trxC, Thioredoxin 2, Bordetella pertussis

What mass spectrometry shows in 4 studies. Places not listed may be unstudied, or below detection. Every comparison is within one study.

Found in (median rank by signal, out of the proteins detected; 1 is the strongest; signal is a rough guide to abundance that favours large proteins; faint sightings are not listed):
  cultured cells: #380 of 1500 (4 studies, 310 to 720)

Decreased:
  hfq deletion vs wild type, both in iron-replete medium, in Bordetella pertussis Tohama I cultured in Steiner-Scholte medium: 3.7-fold (n=4)
  hfq deletion vs wild type, both in iron-depleted medium, in Bordetella pertussis Tohama I cultured in Steiner-Scholte medium: 2-fold (n=4)
  iron-depleted vs iron-replete medium, wild type, in Bordetella pertussis Tohama I cultured in Steiner-Scholte medium: 8.9-fold (n=4)
  iron-depleted vs iron-replete medium, hfq mutant, in Bordetella pertussis Tohama I cultured in Steiner-Scholte medium: 4.9-fold (n=4)